# Saccharomyces cerevisiae SMY2 homolog 2 (SYH1) [Q02875]

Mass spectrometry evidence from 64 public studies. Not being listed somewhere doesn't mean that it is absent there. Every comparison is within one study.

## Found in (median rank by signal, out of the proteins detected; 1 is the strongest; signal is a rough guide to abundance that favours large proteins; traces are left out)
cultured cells; rank 1500 of 3500 (58 studies, middle half 1200 to 1800)
colonies; rank 1400 of 2500 (1 study)

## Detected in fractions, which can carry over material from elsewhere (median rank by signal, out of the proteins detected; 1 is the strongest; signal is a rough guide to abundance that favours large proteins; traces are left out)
cultured cells, crude membranes; rank 640 of 3500 (1 study)
cultured cells, 78,000 g pellet; rank 590 of 2800 (1 study)
cultured cells, insoluble fraction; rank 870 of 3200 (1 study)
cultured cells, 24,000 g pellet; rank 1000 of 3400 (1 study)

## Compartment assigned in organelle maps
cytosol; yeast cells

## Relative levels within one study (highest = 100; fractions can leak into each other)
fractions of cultured cells: crude membranes 100, whole 78, ER membranes, Rtn1 immunoisolation 67, carbonate-washed membranes 46
fractions of cultured cells: 78,000 g pellet 100, cytosol 77, 24,000 g pellet 59, 12,000 g pellet 46, down to 6,000 g pellet 29

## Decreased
42 °C for 60 min vs 25 °C, Hsf1-depleted Msn2/4-deleted cells, in Saccharomyces cerevisiae cells: 1.9-fold (n=3)
37 °C for 60 min vs 25 °C, Hsf1-depleted Msn2/4-deleted cells, in Saccharomyces cerevisiae cells: 1.6-fold (n=3)

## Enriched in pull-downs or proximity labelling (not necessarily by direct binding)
eGFP-Atg8 pull-down vs untagged control, in anti-GFP pull-downs from rapamycin-treated Saccharomyces cerevisiae cells: 10-fold (n=4)

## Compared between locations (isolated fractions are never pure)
Elo3-isolated ER membranes vs whole cell lysate, in Saccharomyces cerevisiae cells expressing Elo3 bait grown in SCD complete medium: 1.9-fold lower (n=3)
Rtn1-isolated ER membranes vs whole cell lysate, in Saccharomyces cerevisiae cells expressing Rtn1 bait grown in SCD complete medium: 1.6-fold lower (n=3)

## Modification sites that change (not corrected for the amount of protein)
S13 phosphorylation (Q02875): nitrogen starvation vs exponential growth, wild type, in Saccharomyces cerevisiae wild-type cells grown in synthetic dextrose complete medium: 2-fold lower (n=6)
S27 phosphorylation (Q02875): rim15 deletion vs wild type, both treated with rapamycin for 1 h, in Saccharomyces cerevisiae cells grown in synthetic dextrose complete medium: 2.3-fold lower (n=3)
S27 phosphorylation (Q02875): nitrogen starvation vs exponential growth, wild type, in Saccharomyces cerevisiae wild-type cells grown in synthetic dextrose complete medium: 1.8-fold lower (n=6)
S27 phosphorylation (Q02875): starvation vs exponential growth, in Saccharomyces cerevisiae BY4741 cells: 1.8-fold lower (n=2)
S308 phosphorylation (Q02875): nitrogen starvation vs exponential growth, wild type, in Saccharomyces cerevisiae wild-type cells grown in synthetic dextrose complete medium: 1.9-fold higher (n=6)
S308 phosphorylation (Q02875): starvation vs exponential growth, in Saccharomyces cerevisiae BY4741 cells: 2-fold higher (n=2)
S312 phosphorylation (Q02875): nitrogen starvation vs exponential growth, wild type, in Saccharomyces cerevisiae wild-type cells grown in synthetic dextrose complete medium: 1.8-fold higher (n=6)
S332 phosphorylation (Q02875): rim15 deletion vs wild type, both treated with rapamycin for 1 h, in Saccharomyces cerevisiae cells grown in synthetic dextrose complete medium: 3.1-fold higher (n=3)
S332 phosphorylation (Q02875): 8 days of starvation vs exponential growth, both untreated, in Saccharomyces cerevisiae cells grown in SD medium: quantified only in day 8 untreated (n=3)
S347 phosphorylation (Q02875): rim15 deletion vs wild type, both treated with rapamycin for 1 h, in Saccharomyces cerevisiae cells grown in synthetic dextrose complete medium: 3.5-fold lower (n=3)
S347 phosphorylation (Q02875): PKA inhibitor vs untreated, in exponential growth, in Saccharomyces cerevisiae cells grown in SD medium: 2.3-fold higher (n=3)
S347 phosphorylation (Q02875): 8 days of starvation vs exponential growth, both untreated, in Saccharomyces cerevisiae cells grown in SD medium: 3.2-fold lower (n=3)
S347 phosphorylation (Q02875): starvation vs exponential growth, in Saccharomyces cerevisiae BY4741 cells: 3-fold lower (n=2)
S355 phosphorylation (Q02875): rapamycin for 1 h vs untreated, in npr1 deletion cells, in Saccharomyces cerevisiae cells grown in synthetic dextrose complete medium: 1.8-fold higher (n=3)
S394 phosphorylation (Q02875): starvation vs exponential growth, in Saccharomyces cerevisiae BY4741 cells: 2.3-fold lower (n=2)
S638 phosphorylation (Q02875): nitrogen starvation vs exponential growth, wild type, in Saccharomyces cerevisiae wild-type cells grown in synthetic dextrose complete medium: 2.4-fold lower (n=6)
S638 phosphorylation (Q02875): starvation vs exponential growth, in Saccharomyces cerevisiae BY4741 cells: 2.2-fold higher (n=2)
S644 phosphorylation (Q02875): rapamycin for 1 h vs untreated, in npr1 deletion cells, in Saccharomyces cerevisiae cells grown in synthetic dextrose complete medium: 3-fold higher (n=3)
S644 phosphorylation (Q02875): heat shock vs exponential growth, both untreated, in Saccharomyces cerevisiae cells grown in SD medium: 2.9-fold higher (n=3)
S644 phosphorylation (Q02875): nitrogen starvation vs exponential growth, wild type, in Saccharomyces cerevisiae wild-type cells grown in synthetic dextrose complete medium: 2.5-fold higher (n=6)
S648 phosphorylation (Q02875): rapamycin for 1 h vs untreated, in npr1 deletion cells, in Saccharomyces cerevisiae cells grown in synthetic dextrose complete medium: 1.8-fold higher (n=3)
S648 phosphorylation (Q02875): nitrogen starvation vs exponential growth, wild type, in Saccharomyces cerevisiae wild-type cells grown in synthetic dextrose complete medium: 2.7-fold higher (n=6)
S648 phosphorylation (Q02875): starvation vs exponential growth, in Saccharomyces cerevisiae BY4741 cells: 6.3-fold higher (n=2)
S670 phosphorylation (Q02875): 8 days of starvation vs exponential growth, both untreated, in Saccharomyces cerevisiae cells grown in SD medium: quantified only in day 8 untreated (n=3)
S687 phosphorylation (Q02875): rapamycin for 1 h vs untreated, in npr1 deletion cells, in Saccharomyces cerevisiae cells grown in synthetic dextrose complete medium: 1.6-fold lower (n=3)
S687 phosphorylation (Q02875): nitrogen starvation vs exponential growth, wild type, in Saccharomyces cerevisiae wild-type cells grown in synthetic dextrose complete medium: 13-fold lower (n=6)
S687 phosphorylation (Q02875): starvation vs exponential growth, in Saccharomyces cerevisiae BY4741 cells: 39-fold higher (n=2)
S717 phosphorylation (Q02875): rapamycin for 1 h vs untreated, in npr1 deletion cells, in Saccharomyces cerevisiae cells grown in synthetic dextrose complete medium: 1.8-fold lower (n=3)
S717 phosphorylation (Q02875): nitrogen starvation vs exponential growth, wild type, in Saccharomyces cerevisiae wild-type cells grown in synthetic dextrose complete medium: 9.5-fold lower (n=6)
S717 phosphorylation (Q02875): starvation vs exponential growth, in Saccharomyces cerevisiae BY4741 cells: 12-fold higher (n=2)
T309 phosphorylation (Q02875): nitrogen starvation vs exponential growth, wild type, in Saccharomyces cerevisiae wild-type cells grown in synthetic dextrose complete medium: 2.1-fold higher (n=6)
T31 phosphorylation (Q02875): nitrogen starvation vs exponential growth, wild type, in Saccharomyces cerevisiae wild-type cells grown in synthetic dextrose complete medium: 3.2-fold lower (n=6)
T31 phosphorylation (Q02875): starvation vs exponential growth, in Saccharomyces cerevisiae BY4741 cells: 3.8-fold lower (n=2)
T350 phosphorylation (Q02875): PKA inhibitor vs untreated, in exponential growth, in Saccharomyces cerevisiae cells grown in SD medium: 2.1-fold higher (n=3)
T350 phosphorylation (Q02875): 8 days of starvation vs exponential growth, both untreated, in Saccharomyces cerevisiae cells grown in SD medium: 4.8-fold lower (n=3)
T404 phosphorylation (Q02875): nitrogen starvation vs exponential growth, wild type, in Saccharomyces cerevisiae wild-type cells grown in synthetic dextrose complete medium: 1.6-fold lower (n=6)
T646 phosphorylation (Q02875): rapamycin for 1 h vs untreated, in npr1 deletion cells, in Saccharomyces cerevisiae cells grown in synthetic dextrose complete medium: 3.2-fold higher (n=3)